**LIPA (Lysosomal acid lipase/cholesteryl ester hydrolase) in Homo sapiens (entries 1 to 238 of 716)**

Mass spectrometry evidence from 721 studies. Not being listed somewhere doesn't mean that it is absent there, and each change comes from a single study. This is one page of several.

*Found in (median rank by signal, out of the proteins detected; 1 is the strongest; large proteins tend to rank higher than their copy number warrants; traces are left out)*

- microglia [#280 of 7200 (1 study)]
- iPSC-derived macrophages [#300 of 4500 (4 studies, 71 to 2700)]
- seminal plasma [#170 of 780 (1 study)]
- semen [#270 of 1800 (1 study)]
- jejunum [#85 of 160 (1 study)]
- cultured adipocytes [#520 of 6000 (1 study)]
- Merkel cell carcinoma xenograft tumor (Homo sapiens with Mus musculus) [#700 of 11000 (1 study)]
- monocyte-derived macrophages [#490 of 4300 (9 studies, middle half 440 to 810)]
- jejunal enterocytes [#610 of 6200 (1 study)]
- circulating osteoprogenitor cells [#440 of 2900 (1 study)]
- iPSC-derived microglia [#660 of 4800 (4 studies, 250 to 1900)]
- tumor-associated macrophages [#650 of 4700 (2 studies, 500 to 800)]
- cholangiocytes [#850 of 7500 (1 study)]
- bronchoalveolar lavage fluid [#580 of 3200 (2 studies, 440 to 710)]
- pancreatic cancer cell lines [#670 of 3500 (1 study)]
- A2780 cells [#980 of 7300 (3 studies, 680 to 3500)]
- QH cells [#700 of 3500 (1 study)]
- sonicate fluid [#630 of 2700 (1 study)]
- jejunal mucosa [#1000 of 6400 (1 study)]
- IMR-90 cells [#1100 of 7500 (1 study)]
- limbal epithelial stem cells [#820 of 4100 (1 study)]
- vitreous humor [#330 of 640 (1 study)]
- 3D intestinal model [#440 of 1100 (1 study)]
- SK-HEP-1 cells [#850 of 3600 (1 study)]
- vertebra bone marrow [#1000 of 5400 (1 study)]
- LGG275 astrocytoma cells [#1000 of 5300 (1 study)]
- pelvis bone marrow [#1100 of 5500 (1 study)]
- HFFF2 cells [#1200 of 6700 (1 study)]
- vertebra [#1100 of 5700 (1 study)]
- pancreatic cancer cells [#1200 of 6300 (3 studies, 1200 to 3900)]
- skin-derived mast cells [#980 of 4100 (1 study)]
- OPM-2 cells [#1400 of 8100 (1 study)]
- monocyte-derived dendritic cells [#740 of 2100 (1 study)]
- Panc-1 cells [#1300 of 6600 (5 studies, 980 to 3500)]
- feces [#410 of 610 (1 study)]
- CuFi-5 cells [#1000 of 3700 (1 study)]
- liver sinusoidal endothelial cells [#1400 of 6800 (1 study)]
- metastatic pancreatic ductal adenocarcinoma tumor [#1500 of 7000 (1 study)]
- iPSC-derived dopaminergic neurons [#1700 of 8800 (1 study)]
- LP-1 cells [#1600 of 8100 (1 study)]
- COR-L24 cells [#1700 of 8500 (1 study)]
- carotid atherosclerotic plaque [#1200 of 4400 (1 study)]
- pelvis [#1400 of 5400 (1 study)]
- CHLA-266 cells [#980 of 2700 (1 study)]
- cerebrospinal fluid [#680 of 1300 (4 studies, 530 to 840)]
- gingival epithelial cells [#640 of 1100 (1 study)]
- differentiated neural progenitor cells [#1500 of 5900 (1 study)]
- Flp-In T-REx 293 cells [#1800 of 8300 (1 study)]
- induced neurons [#1600 of 6800 (4 studies, 710 to 5900)]
- GAMG cells [#1600 of 6600 (1 study)]
- MIA PaCa-2 cells [#1500 of 6100 (9 studies, middle half 670 to 2100)]
- lymphoma cell lines [#1900 of 9100 (1 study)]
- OV231 cells [#1700 of 7200 (1 study)]
- iPSC-derived astrocytes (Homo sapiens with JC polyomavirus) [#1700 of 7600 (1 study)]
- mammary epithelial and breast cancer cell lines [#1300 of 4300 (1 study)]
- spleen [#1100 of 3200 (1 study)]
- cardiac fibroblasts [#1200 of 3200 (2 studies, 1100 to 1200)]
- keratinocytes [#1300 of 4100 (4 studies, 1100 to 2500)]
- MelJuSo cells [#1700 of 6700 (1 study)]
- macrophages [#1300 of 3600 (2 studies, 1200 to 1300)]
- umbilical vein endothelial cells [#1600 of 5900 (3 studies, 1600 to 2100)]
- pancreatic β-like cell spheroids [#1000 of 2400 (1 study)]
- lung tumor [#1800 of 6600 (3 studies, 1500 to 1800)]
- retinal pigment epithelium [#1900 of 7100 (1 study)]
- sputum [#960 of 1800 (1 study)]
- SU.86.86 cells [#2000 of 7900 (1 study)]
- iPSC-derived astrocytes [#1900 of 6800 (4 studies, 1400 to 3900)]
- THP-1 macrophages [#1600 of 4800 (8 studies, middle half 1200 to 1900)]
- JHOC-5 cells [#1900 of 6900 (2 studies, 1400 to 2300)]
- N/TERT-1 keratinocytes [#1900 of 6900 (1 study)]
- Calu-3 cells [#2000 of 7400 (2 studies, 1700 to 2300)]
- liver metastasis [#1900 of 7000 (1 study)]
- OV81.2 cells [#1900 of 7200 (1 study)]
- WaGa cells (Homo sapiens with Merkel cell polyomavirus) [#1500 of 4200 (1 study)]
- 3D bone model [#1300 of 3300 (1 study)]
- ileum [#1400 of 3500 (1 study)]
- lung [#2000 of 7300 (4 studies, 1600 to 2900)]
- RPE1 cells [#1700 of 5100 (2 studies, 1000 to 2300)]
- CD8+ T cell clones [#1300 of 2800 (1 study)]
- iPSC-derived endothelial cells [#2000 of 6700 (1 study)]
- Ishikawa cells [#1500 of 3900 (1 study)]
- patient-derived glioblastoma cells [#1500 of 4100 (1 study)]
- T24 cells [#2100 of 7700 (2 studies, 1900 to 2300)]
- granulosa cells [#1600 of 4600 (3 studies, 1500 to 2900)]
- TT cells [#2200 of 8100 (1 study)]
- CaOV3 cells [#1700 of 5000 (1 study)]
- liver [#1700 of 4800 (18 studies, middle half 1500 to 1900)]
- SCaBER cells [#1800 of 5400 (1 study)]
- NB4 cells [#1500 of 3800 (1 study)]
- dermal fibroblasts [#1900 of 5700 (5 studies, 770 to 4600)]
- intracellular in epithelial cells (Pseudomonas aeruginosa with Homo sapiens) [#1600 of 4200 (1 study)]
- induced pluripotent stem cells [#2200 of 7800 (13 studies, middle half 1700 to 3900)]
- MOLT-4 cells [#2000 of 6100 (1 study)]
- RD cells [#2200 of 7700 (2 studies, 1400 to 3000)]
- Huh7 cells (Homo sapiens with Severe acute respiratory syndrome coronavirus 2) [#2300 of 7600 (1 study)]
- hepatic stellate cells [#2100 of 6400 (1 study)]
- skin fibroblasts [#1700 of 4400 (5 studies, 920 to 2400)]
- 2-cell embryo [#2000 of 6100 (1 study)]
- MKL-1 cells (Homo sapiens with Merkel cell polyomavirus) [#1600 of 3900 (1 study)]
- Calu-3 cells (Homo sapiens with Severe acute respiratory syndrome coronavirus 2) [#2300 of 7400 (4 studies, 1300 to 3200)]
- pancreatic duct-like organoids [#1700 of 4200 (1 study)]
- CD8+ CAR-T cells [#2100 of 6400 (1 study)]
- astrocytes (Homo sapiens with Severe acute respiratory syndrome coronavirus 2) [#2000 of 5600 (1 study)]
- tear fluid [#1300 of 2400 (3 studies, 680 to 1800)]
- diffuse intrinsic pontine glioma cells [#1500 of 3300 (1 study)]
- urine [#1200 of 2100 (2 studies, 990 to 1500)]
- memory T cells [#2000 of 5500 (1 study)]
- monocyte-derived mature dendritic cells [#1700 of 3900 (1 study)]
- mammary xenograft tumor (Homo sapiens with Mus musculus) [#2400 of 8100 (1 study)]
- skin [#1800 of 4700 (3 studies, 590 to 3000)]
- HFF-1 cells [#2000 of 5400 (3 studies, 1900 to 2000)]
- iPSC-derived cardiomyocyte differentiation culture [#1800 of 4400 (1 study)]
- mature monocyte-derived dendritic cells [#1700 of 3800 (1 study)]
- HBLAK cells [#1300 of 2400 (1 study)]
- peripheral blood AML blasts [#2000 of 5500 (1 study)]
- LNCaP cells [#2200 of 6300 (5 studies, 1800 to 4000)]
- kidney [#1900 of 4600 (2 studies, 1600 to 2200)]
- 293T cells [#2400 of 7600 (1 study)]
- brainstem [#1700 of 4000 (1 study)]
- KM12SM cells [#2300 of 6700 (1 study)]
- astrocytes (Homo sapiens with Human immunodeficiency virus 1 with Severe acute respiratory syndrome coronavirus 2) [#2100 of 5600 (1 study)]
- BxPC-3 cells [#1600 of 3400 (2 studies)]
- bronchial epithelial cells [#2100 of 5500 (1 study)]
- HepG2 cells [#2200 of 6200 (19 studies, middle half 1500 to 2600)]
- AsPC-1 cells [#2300 of 6700 (1 study)]
- BJ fibroblasts [#1400 of 2500 (1 study)]
- astrocytes [#1900 of 4800 (2 studies, 1800 to 2100)]
- skull bone marrow [#1900 of 4300 (1 study)]
- CD4+CCR6+ T cells [#2000 of 5000 (1 study)]
- cardiac endothelial cells [#2600 of 8400 (1 study)]
- intestinal organoid monolayers (Homo sapiens with microbial community) [#2300 of 6300 (1 study)]
- KGN cells [#1800 of 4100 (3 studies, 1000 to 2400)]
- AML blasts [#2200 of 5800 (2 studies, 1600 to 2700)]
- organotypic epidermis [#2300 of 6700 (1 study)]
- subcutaneous adipose tissue [#2000 of 4800 (2 studies, 1600 to 2300)]
- adrenal medulla [#1400 of 2400 (1 study)]
- skull [#2000 of 5100 (1 study)]
- esophagus [#1800 of 3800 (2 studies, 930 to 2600)]
- VCaP cells [#2300 of 6300 (2 studies, 2100 to 2500)]
- OECM-1 cells [#2400 of 6700 (1 study)]
- THP-1 cells [#2200 of 5900 (5 studies, 1300 to 3800)]
- GSC456 glioblastoma stem cells [#2400 of 7000 (1 study)]
- 293T cells (Homo sapiens with Severe acute respiratory syndrome coronavirus 2) [#2500 of 7600 (1 study)]
- peripheral blood leukemia cells [#2200 of 5600 (3 studies, 2100 to 2400)]
- bronchial epithelial cells (Homo sapiens with Severe acute respiratory syndrome-related coronavirus) [#2200 of 5400 (1 study)]
- white matter [#2400 of 6900 (1 study)]
- dentate gyrus [#2000 of 4900 (1 study)]
- mesangial cells [#2400 of 6800 (1 study)]
- MNT-1 cells [#2200 of 5800 (2 studies, 1400 to 3000)]
- Tig120 fibroblasts [#1700 of 3500 (1 study)]
- lentoid bodies [#2700 of 8700 (1 study)]
- ES-2 cells [#2100 of 4800 (1 study)]
- MV4-11 cells [#2400 of 6300 (4 studies, 1000 to 2700)]
- WM239A cells [#2500 of 7200 (1 study)]
- bone marrow mesenchymal stromal cells [#2100 of 4800 (2 studies, 1000 to 3100)]
- HepAD38 cells [#2000 of 4400 (1 study)]
- A431 cells [#2700 of 8000 (2 studies, 2300 to 3000)]
- N/TERT keratinocytes [#2100 of 4700 (1 study)]
- Capan-2 cells [#1500 of 2400 (1 study)]
- olfactory mucosa [#1700 of 3300 (1 study)]
- liver spheroids [#2300 of 5900 (1 study)]
- prostate tumor orthograft (Homo sapiens with Mus musculus) [#1600 of 3000 (1 study)]
- fibroblasts [#2300 of 5700 (4 studies, 1500 to 3600)]
- mesenchymal stem cells [#1600 of 2700 (1 study)]
- dermal microvascular endothelial cells [#2500 of 6700 (2 studies, 2300 to 2700)]
- HFFF-TERT fibroblasts (Homo sapiens with human cytomegalovirus) [#2300 of 5800 (1 study)]
- iPSC-derived neurons [#2500 of 6800 (6 studies, 1900 to 4000)]
- HGEK-16 gingival keratinocytes (Homo sapiens with Aggregatibacter aphrophilus) [#1800 of 3300 (1 study)]
- bronchial epithelial cells (Homo sapiens with Severe acute respiratory syndrome coronavirus 2) [#2200 of 5400 (1 study)]
- double-positive cells [#2300 of 5800 (1 study)]
- MDA-MB-231-LM2 cells [#2300 of 5600 (1 study)]
- SW1710 cells [#1500 of 2500 (1 study)]
- RT-112 cells [#1600 of 2600 (2 studies, 1300 to 1800)]
- T-ALL cells [#2700 of 7500 (1 study)]
- liver endothelial cells [#2800 of 8400 (1 study)]
- head and neck squamous cell carcinoma tumor [#3000 of 9200 (1 study)]
- AML cells [#2500 of 6300 (2 studies, 2300 to 2600)]
- HGEK-16 gingival keratinocytes (Homo sapiens with Aggregatibacter aphrophilus with Aggregatibacter actinomycetemcomitans) [#1800 of 3300 (1 study)]
- prostate [#1600 of 2500 (1 study)]
- iPS cells [#2500 of 6700 (2 studies, 2300 to 2800)]
- proximal tubular epithelial cells [#2500 of 6400 (1 study)]
- SGBS preadipocytes [#1600 of 2600 (1 study)]
- HFFF-TERT fibroblasts [#2600 of 6900 (2 studies, 1600 to 3600)]
- endothelial colony forming cells [#2900 of 8300 (1 study)]
- iPSC-derived midbrain dopaminergic neurons [#2600 of 6800 (2 studies, 1900 to 3300)]
- SaOS-2 cells [#2300 of 5400 (2 studies, 1300 to 3400)]
- blood outgrowth endothelial cells [#2900 of 8300 (1 study)]
- glioblastoma stem cells [#1900 of 3400 (1 study)]
- pericytes [#2600 of 6500 (1 study)]
- Huh7 cells (Homo sapiens with SARS coronavirus) [#2600 of 6500 (1 study)]
- HGEK-16 gingival keratinocytes (Homo sapiens with Aggregatibacter actinomycetemcomitans) [#1800 of 3300 (1 study)]
- melanoma [#2800 of 7400 (2 studies, 1200 to 4300)]
- HFFF-TERT fibroblasts (Homo sapiens with Human betaherpesvirus 5) [#2500 of 6200 (1 study)]
- choroid plexus organoids [#2600 of 6300 (1 study)]
- kidney endothelial cells [#3000 of 8500 (1 study)]
- cerebral organoids [#2400 of 5400 (5 studies, 700 to 3600)]
- HL-60 cells [#2200 of 4600 (2 studies, 1500 to 2900)]
- leukemic stem/progenitor cells [#2900 of 7800 (1 study)]
- pericytes (Homo sapiens with Human immunodeficiency virus 1 with Severe acute respiratory syndrome coronavirus 2) [#2600 of 6500 (1 study)]
- MUTZ-3 cells [#2100 of 4200 (1 study)]
- HGEK-16 gingival keratinocytes [#1800 of 3100 (1 study)]
- pancreatic stellate cells [#2200 of 4200 (1 study)]
- neural progenitor cells [#2500 of 5700 (3 studies, 520 to 2700)]
- neurons [#2500 of 5800 (1 study)]
- CD4+ CAR-T cells [#2400 of 5100 (1 study)]
- colorectal tumor [#2400 of 5100 (4 studies, 2200 to 3800)]
- MCF7 and T47D cells [#2900 of 7400 (1 study)]
- KYSE-270 cells [#3100 of 8300 (1 study)]
- AC16 cells [#2700 of 6500 (2 studies, 2400 to 3000)]
- MEL202 R625G-DEG cells [#3000 of 7900 (1 study)]
- meibomian gland carcinoma cells [#2100 of 3800 (1 study)]
- MFM223 and MDA-MB-231 cells [#2800 of 6900 (1 study)]
- regulatory T cells [#1900 of 3100 (1 study)]
- iPSC-derived cardiomyocytes [#3200 of 8800 (2 studies, 2300 to 4100)]
- gastric cancer cell lines [#3000 of 7500 (1 study)]
- PC-3 cells [#2700 of 6400 (7 studies, 1600 to 4600)]
- H226 cells [#1900 of 3100 (1 study)]
- adipocytes [#2100 of 3700 (2 studies, 1300 to 2900)]
- pericytes (Homo sapiens with Severe acute respiratory syndrome coronavirus 2) [#2800 of 6500 (1 study)]
- mobilized peripheral blood CD34+ cells [#3100 of 8300 (1 study)]
- brain organoids (Homo sapiens with Oropouche virus) [#2500 of 5200 (1 study)]
- myocardium [#2700 of 6000 (1 study)]
- PL45 cells [#1700 of 2500 (1 study)]
- glioblastoma cells [#2600 of 5400 (4 studies, 1500 to 4400)]
- HFFF-TERT fibroblasts (Homo sapiens with Vaccinia virus) [#2900 of 6900 (2 studies, 2100 to 3700)]
- monocyte-derived mature dendritic cells (Homo sapiens with Human alphaherpesvirus 1) [#2200 of 3900 (1 study)]
- valve interstitial cells [#3000 of 7600 (1 study)]
- hepatocyte spheroids [#2000 of 3200 (3 studies, 1500 to 2300)]
- EA.hy926 cells [#3100 of 7900 (2 studies, 3000 to 3200)]
- CD3+ T cells [#2000 of 3100 (1 study)]
- colon mucosa [#2200 of 3700 (4 studies, 1900 to 2600)]
- aortic valve [#2200 of 3800 (1 study)]
- MOLM-13 cells [#2700 of 5800 (3 studies, 1000 to 2700)]
- tumor pericytes [#2600 of 5600 (1 study)]
- medulla oblongata [#1900 of 2900 (1 study)]
- HUVEC [#3300 of 8500 (3 studies, 2500 to 4400)]
- A673 cells [#2700 of 5900 (2 studies, 1800 to 3600)]
- 1BR3-hTERT cells [#3100 of 7400 (1 study)]